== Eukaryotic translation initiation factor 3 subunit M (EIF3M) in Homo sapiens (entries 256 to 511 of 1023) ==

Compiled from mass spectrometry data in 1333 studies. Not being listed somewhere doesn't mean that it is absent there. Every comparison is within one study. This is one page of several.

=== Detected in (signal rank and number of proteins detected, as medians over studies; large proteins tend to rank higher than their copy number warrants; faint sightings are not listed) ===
• NT2-D1 cells: #850 of 4800 (1 study)
• keratinocytes: #790 of 4100 (6 studies, 560 to 1800)
• HFE cells: #500 of 1700 (1 study)
• SK-MEL-2 cells: #1000 of 6600 (1 study)
• Caki-2 cells: #710 of 3300 (1 study)
• OVCAR-8 cells: #960 of 6000 (3 studies, 560 to 1100)
• U1 cells (Homo sapiens with Human immunodeficiency virus 1): #990 of 6400 (1 study)
• MCF7-TR cells: #690 of 3100 (1 study)
• BT-474 cells: #950 of 5800 (4 studies, 460 to 1100)
• WM-266-4 cells: #620 of 2500 (1 study)
• peripheral blood leukocytes: #800 of 4100 (1 study)
• KGN cells: #800 of 4100 (3 studies, 310 to 880)
• JSQ-3 cells: #720 of 3300 (1 study)
• MKL-1 cells (Homo sapiens with Merkel cell polyomavirus): #780 of 3900 (1 study)
• HUVEC: #1000 of 6300 (6 studies, 770 to 2000)
• iPSC-derived cardiomyocytes: #980 of 6000 (7 studies, 830 to 1700)
• SIG-M5 cells: #970 of 5800 (1 study)
• internal thoracic artery endothelial cells: #700 of 3000 (1 study)
• ML-2 cells: #970 of 5800 (1 study)
• pluripotent stem cell-derived neurons: #810 of 4100 (1 study)
• peripheral blood AML blasts: #940 of 5500 (1 study)
• HMEC-1 cells: #740 of 3300 (1 study)
• VCaP cells: #1000 of 6300 (2 studies, 780 to 1200)
• A2780 cells: #1000 of 6100 (4 studies, 920 to 1100)
• ERα-CALUX cells: #880 of 4700 (1 study)
• OCI-AML3 cells: #840 of 4300 (3 studies, 480 to 930)
• HEL92.1.7 cells: #980 of 5800 (1 study)
• leukemic stem/progenitor cells: #1100 of 7800 (1 study)
• SCaBER cells: #940 of 5400 (1 study)
• monocyte-derived mature dendritic cells (Homo sapiens with Human alphaherpesvirus 1): #810 of 3900 (1 study)
• dermal fibroblasts: #970 of 5700 (9 studies, middle half 800 to 1200)
• SU.86.86 cells: #1200 of 7900 (1 study)
• MKN cells: #610 of 2200 (1 study)
• HFF-1 cells: #890 of 4700 (4 studies, 600 to 1200)
• activated CD4+ T cells: #770 of 3400 (1 study)
• pluripotent stem cells: #980 of 5600 (1 study)
• OCI-AML2 cells: #950 of 5200 (2 studies, 920 to 970)
• HSB-2 cells: #760 of 3300 (1 study)
• 2102Ep cells: #740 of 3200 (1 study)
• ECRF24 cells: #760 of 3300 (1 study)
• HCC1937 cells: #840 of 4100 (1 study)
• SW48 cells: #770 of 3400 (1 study)
• pancreatic cancer cells: #1100 of 7000 (2 studies, 450 to 1800)
• NUGC cells: #630 of 2200 (1 study)
• HepG2 cells: #1000 of 6000 (20 studies, middle half 920 to 1700)
• synovial fibroblasts: #1000 of 6000 (1 study)
• low-density neutrophils: #760 of 3200 (1 study)
• OCI cells: #710 of 2900 (1 study)
• germinal vesicle oocytes: #1000 of 6000 (1 study)
• NCI-H660 cells: #1300 of 9500 (1 study)
• LPS141 cells: #1100 of 6600 (1 study)
• OVSAHO cells: #940 of 5000 (1 study)
• WM239A cells: #1100 of 7200 (1 study)
• HPAF-II cells: #830 of 3800 (2 studies, 700 to 950)
• reticulocytes: #460 of 1200 (1 study)
• 1BR3-hTERT cells: #1200 of 7400 (1 study)
• DKFZ-BT66 cells: #1000 of 5700 (1 study)
• acute myeloid leukemia cells: #880 of 4300 (1 study)
• T24 cells: #890 of 4400 (4 studies, 490 to 1600)
• HFFF-TERT fibroblasts: #1100 of 6900 (2 studies, 530 to 1700)
• N/TERT-1 keratinocytes: #1100 of 6900 (1 study)
• Kasumi-1 cells: #900 of 4500 (3 studies, 620 to 1100)
• myoblasts: #700 of 2700 (2 studies, 570 to 830)
• U937 cells: #990 of 5400 (6 studies, 760 to 1200)
• CD4+CCR6+ T cells: #960 of 5000 (1 study)
• HPDE cells: #680 of 2500 (1 study)
• H1299 cells: #1200 of 7300 (3 studies, 660 to 4000)
• LNCaP cells: #960 of 5000 (8 studies, middle half 710 to 1300)
• HFFF-TERT fibroblasts (Homo sapiens with Vaccinia virus): #1100 of 6900 (2 studies, 530 to 1700)
• differentiated neural progenitor cells: #1100 of 5900 (1 study)
• KYSE-270 cells: #1200 of 8300 (1 study)
• olfactory neuroepithelial cells: #740 of 2900 (1 study)
• H1792 cells: #740 of 2900 (1 study)
• Expi293F cells: #800 of 3400 (1 study)
• mobilized peripheral blood CD34+ cells: #1300 of 8300 (1 study)
• A431 cells: #1100 of 6200 (4 studies, 690 to 1300)
• luminal progenitor cells: #1100 of 5800 (1 study)
• PC-3 cells: #1100 of 5800 (10 studies, middle half 800 to 1500)
• granulosa cells: #890 of 4000 (4 studies, 550 to 1600)
• SK-MEL-28 cells: #1200 of 7000 (2 studies, 1100 to 1200)
• OMM2.5 cells: #820 of 3400 (1 study)
• THP-1 cells: #940 of 4400 (18 studies, middle half 760 to 1400)
• pancreatic tumor: #1200 of 7600 (3 studies, 1100 to 2000)
• intestinal organoid monolayers (Homo sapiens with microbial community): #1100 of 6300 (1 study)
• Huh7 cells: #1200 of 6900 (13 studies, middle half 1100 to 1400)
• AC16 cells (Homo sapiens with Severe acute respiratory syndrome coronavirus 2): #940 of 4400 (1 study)
• SKOV3-IP1 cells: #1100 of 6300 (1 study)
• NCI-H838 cells: #800 of 3100 (1 study)
• HFFF-TERT fibroblasts (Homo sapiens with Human betaherpesvirus 5): #1200 of 7000 (2 studies, 1100 to 1300)
• gingival fibroblasts (Homo sapiens with Human alphaherpesvirus 1): #1000 of 5200 (1 study)
• bone marrow mesenchymal progenitor cells: #850 of 3500 (1 study)
• BT-20 cells: #1100 of 6000 (2 studies, 700 to 1500)
• QBI-293 cells: #1200 of 7000 (1 study)
• Calu-3 cells (Homo sapiens with Severe acute respiratory syndrome coronavirus 2): #1200 of 7400 (4 studies, 520 to 1400)
• SCC13 cells: #950 of 4400 (1 study)
• teratoma: #840 of 3400 (1 study)
• iPSC-derived neurons: #1200 of 6800 (6 studies, 430 to 1700)
• 2-cell embryo: #1100 of 6100 (1 study)
• mature monocyte-derived dendritic cells (Homo sapiens with human herpesvirus 2): #900 of 3800 (1 study)
• fibroblasts (Homo sapiens with Human betaherpesvirus 5): #1200 of 6900 (1 study)
• THP-1 macrophages: #1000 of 4800 (9 studies, middle half 750 to 1100)
• lung microvascular endothelial cells: #980 of 4600 (1 study)
• PL45 cells: #730 of 2500 (1 study)
• Huh7 cells (Homo sapiens with Severe acute respiratory syndrome coronavirus 2): #1100 of 5900 (2 studies, 1000 to 1200)
• Tig120 fibroblasts: #860 of 3500 (1 study)
• glioblastoma primary cells: #820 of 3200 (1 study)
• stem cell-derived cardiomyocyte aggregates: #930 of 4000 (1 study)
• fibroblasts (Homo sapiens with Murine respirovirus): #1300 of 7300 (1 study)
• ARPE-19 cells: #1200 of 6600 (2 studies, 1100 to 1300)
• cancer-associated fibroblasts: #1200 of 6700 (2 studies, 1200 to 1300)
• Caco-2 cells: #1000 of 4500 (7 studies, 180 to 1300)
• Huh7 cells (Homo sapiens with Dengue virus): #640 of 1800 (1 study)
• H1975 cells: #820 of 3000 (1 study)
• myospheres: #740 of 2500 (1 study)
• osteosarcoma cells: #1300 of 7100 (1 study)
• AsPC-1 cells: #950 of 4000 (3 studies, 540 to 1000)
• hepatocyte-like cells: #860 of 3300 (1 study)
• CD8+ CAR-T cells: #1200 of 6400 (1 study)
• 451Lu cells: #950 of 4000 (1 study)
• prostate cancer cells: #1300 of 7100 (3 studies, 340 to 1400)
• adrenal medulla: #740 of 2400 (1 study)
• KM12L4a cells: #1100 of 5600 (1 study)
• HFFF2 cells: #1200 of 6700 (1 study)
• Ishikawa cells: #1100 of 5400 (2 studies, 890 to 1300)
• monocyte-derived macrophages: #1000 of 4300 (9 studies, middle half 820 to 1900)
• Huh7 xenograft tumor (Homo sapiens with Mus musculus): #1000 of 4400 (1 study)
• H441 cells: #1300 of 7700 (2 studies, 1300 to 1400)
• cerebral organoids: #1100 of 5400 (9 studies, middle half 860 to 1400)
• SW1463 cells: #1400 of 8600 (1 study)
• ovarian tumor: #1300 of 7300 (3 studies, 1100 to 1400)
• BE(2)-C cells: #1100 of 5400 (2 studies, 800 to 1500)
• H9 embryonic stem cells: #1000 of 4600 (1 study)
• 143B cells: #1000 of 4500 (1 study)
• Huh7 cells (Homo sapiens with Zika virus): #660 of 1800 (1 study)
• coronary artery endothelial cells: #980 of 3900 (4 studies, 580 to 1700)
• blood platelets: #1000 of 4100 (1 study)
• AGS cells: #1100 of 5300 (3 studies, 910 to 1300)
• 786-O cells: #680 of 1900 (2 studies, 580 to 790)
• frontal lobe: #850 of 3000 (1 study)
• epidermis of skin equivalent: #950 of 3700 (1 study)
• esophagus: #920 of 3400 (5 studies, 420 to 2900)
• kidney organoids: #980 of 3800 (2 studies, 540 to 1400)
• mature monocyte-derived dendritic cells: #970 of 3800 (1 study)
• microglia: #1300 of 7200 (1 study)
• CD8+ T cells: #820 of 2600 (3 studies, 490 to 1400)
• SK-N-BE(2) cells: #1300 of 6600 (2 studies, 810 to 1800)
• EA.hy926 cells: #1400 of 7900 (2 studies, 1300 to 1500)
• monocyte-derived mature dendritic cells: #1000 of 3900 (1 study)
• monocyte-derived mature dendritic cells (Homo sapiens with Human alphaherpesvirus 2): #1000 of 3900 (1 study)
• CD4+ CAR-T cells: #1200 of 5100 (1 study)
• T cells: #1000 of 3700 (7 studies, 250 to 1400)
• induced regulatory T cells: #970 of 3500 (1 study)
• HaCaT cells: #1000 of 3900 (7 studies, 550 to 1300)
• PeTa cells: #1000 of 3700 (1 study)
• patient-derived tumoroids: #1300 of 6600 (1 study)
• UPMD2 cells: #930 of 3200 (1 study)
• thymus: #920 of 3100 (1 study)
• menstrual blood-derived mesenchymal stem cells: #590 of 1300 (1 study)
• RCC4 cells: #1300 of 6300 (1 study)
• OKF6/TERT1 cells: #1100 of 4100 (1 study)
• BT12 cells: #810 of 2400 (1 study)
• OPM-2 cells: #1500 of 8100 (1 study)
• DU145 cells: #1300 of 6200 (2 studies, 900 to 1700)
• HepAD38 cells: #1100 of 4400 (1 study)
• PNT1A cells: #1200 of 5300 (1 study)
• cardiac organoids: #1200 of 5200 (2 studies, 1000 to 1400)
• MCF-7 cells: #1100 of 4600 (33 studies, middle half 870 to 1400)
• HPAC cells: #820 of 2400 (3 studies, 390 to 1200)
• HSMM-C3 cells: #1100 of 4100 (1 study)
• RPMI-8226 cells: #1300 of 6200 (2 studies, 720 to 1900)
• IMR-90 cells: #1500 of 7500 (1 study)
• SUIT-2 cells: #810 of 2300 (2 studies, 760 to 860)
• AML cells: #1300 of 5800 (4 studies, 610 to 1700)
• umbilical vein endothelial cells: #1100 of 4100 (6 studies, 570 to 1900)
• fibroblasts: #1300 of 5700 (6 studies, 440 to 2100)
• temporal artery: #1100 of 4200 (1 study)
• double-positive cells: #1300 of 5800 (1 study)
• retinal pigment epithelium: #1400 of 7100 (1 study)
• Calu-3 cells: #1500 of 7400 (2 studies, 1400 to 1600)
• stratum corneum: #1000 of 3500 (1 study)
• bile duct: #1200 of 4600 (1 study)
• PANC-1 and stellate cell co-culture: #810 of 2200 (1 study)
• skin organoid epidermis: #1500 of 7100 (1 study)
• MDA-MB-436 cells: #700 of 1600 (1 study)
• H1688 cells: #810 of 2200 (1 study)
• RERF-LC-KJ cells: #1000 of 3300 (1 study)
• THP-1 cells (Homo sapiens with Mycobacterium marinum): #960 of 3100 (1 study)
• neuroblastoma cells: #1100 of 3800 (1 study)
• Huh7 cells (Homo sapiens with SARS coronavirus): #1400 of 6500 (1 study)
• foreskin fibroblasts: #960 of 3000 (3 studies, 540 to 2300)
• diffuse intrinsic pontine glioma cells: #900 of 2600 (1 study)
• head and neck squamous cell carcinoma tumor: #1700 of 9200 (1 study)
• cancer cell lines: #1500 of 6900 (2 studies, 800 to 2100)
• MCF10A cells: #1200 of 4500 (10 studies, middle half 920 to 1500)
• Hs 766T cells: #870 of 2400 (2 studies, 800 to 930)
• brown adipocytes: #980 of 3100 (1 study)
• OE19 cells: #1000 of 3200 (1 study)
• IGROV1 cells: #1300 of 5200 (1 study)
• skin: #1000 of 3400 (9 studies, middle half 850 to 1400)
• LNCaP-abl cells: #770 of 1900 (1 study)
• iPSC-derived midbrain dopaminergic neurons: #1500 of 6800 (2 studies, 1400 to 1500)
• tonsil: #1100 of 3600 (2 studies, 960 to 1200)
• HFE145 cells: #880 of 2400 (1 study)
• BT-549 cells: #1400 of 5900 (4 studies, 920 to 2300)
• gastric cancer cell lines: #1600 of 7500 (1 study)
• BJ fibroblasts: #900 of 2500 (1 study)
• iPSC-derived neuronal cells: #1600 of 7600 (1 study)
• iPSC-derived dopaminergic neurons: #1700 of 8800 (1 study)
• H460 cells: #1300 of 4800 (2 studies, 920 to 1600)
• Caco-2 cells (Homo sapiens with Severe acute respiratory syndrome coronavirus 2): #1300 of 5100 (4 studies, 1000 to 1500)
• D283 Med cells: #1800 of 9600 (1 study)
• HaCaT cells (Homo sapiens with Human alphaherpesvirus 1): #1400 of 5800 (1 study)
• neurons: #1400 of 5800 (1 study)
• SUIT-2.028 cells: #760 of 1700 (1 study)
• podocytes: #950 of 2700 (2 studies, 720 to 1200)
• HepaRG cells: #880 of 2300 (2 studies, 630 to 1100)
• bone marrow mesenchymal stromal cells: #1300 of 4800 (2 studies, 1000 to 1500)
• paraganglioma: #1100 of 3500 (1 study)
• pelvis: #1400 of 5400 (1 study)
• RD cells (Homo sapiens with Enterovirus A71): #940 of 2600 (1 study)
• RPTEC/TERT1 cells: #1100 of 3300 (2 studies, 1000 to 1100)
• pancreatic ductal adenocarcinoma cells: #700 of 1400 (1 study)
• bone marrow leukemic blasts: #870 of 2200 (1 study)
• bone marrow mesenchymal stem cells: #1400 of 5500 (2 studies, 1200 to 1600)
• Huh7 cells (Homo sapiens with MERS coronavirus): #1500 of 6900 (1 study)
• regulatory T cells: #1000 of 3100 (1 study)
• HGEK-16 gingival keratinocytes (Homo sapiens with Aggregatibacter aphrophilus with Aggregatibacter actinomycetemcomitans): #1100 of 3300 (1 study)
• myoblasts (Homo sapiens with Zika virus): #1100 of 3300 (1 study)
• Caki-1 cells: #990 of 2800 (2 studies, 520 to 1500)
• patient-derived glioblastoma cells: #1200 of 4100 (1 study)
• RH36 cells: #1200 of 4300 (1 study)
• trophectoderm stem cells: #1000 of 3000 (1 study)
• pericytes: #1500 of 6500 (1 study)
• Hs 578T cells: #1400 of 5600 (2 studies, 980 to 1900)
• endometrial stromal cells: #680 of 1300 (1 study)
• SK-N-SH cells (Homo sapiens with West Nile virus): #1100 of 3200 (1 study)
• CaOV3 cells: #1400 of 5000 (1 study)
• bone marrow stromal stem cells: #1200 of 3700 (1 study)
• cardiac fibroblasts: #1100 of 3200 (2 studies, 920 to 1200)
• monocytes (Homo sapiens with Zika virus): #1000 of 2800 (1 study)
• Burkitt lymphoma tumor: #1300 of 4900 (1 study)
• astrocytes: #1400 of 5600 (1 study)
• dermal microvascular endothelial cells: #1600 of 6700 (2 studies, 930 to 2200)
• MEG-01 cells: #1600 of 7300 (2 studies, 680 to 2600)
• U251 cells: #1400 of 5400 (3 studies, 620 to 3200)
• chronic lymphocytic leukemia cells: #1200 of 3800 (3 studies, 840 to 1300)
• iPSC-derived microglia: #1600 of 6500 (3 studies, 1100 to 1900)
• HMC3 cells: #1700 of 8100 (2 studies, 820 to 2700)
• mesenchymal stem cells: #1300 of 4800 (4 studies, 680 to 2800)
• iPSC-derived neural cells: #1800 of 8300 (1 study)
• pancreatic duct-like organoids: #1400 of 5200 (2 studies, 750 to 2000)
• KURAMOCHI cells: #1400 of 5100 (1 study)
• HK-2 cells: #1300 of 4600 (2 studies, 990 to 1700)
• cytotrophoblast progenitor cells: #1100 of 2900 (1 study)
• lung: #1400 of 5300 (6 studies, 1000 to 2300)
• hepatocyte spheroids: #1100 of 3400 (2 studies, 940 to 1300)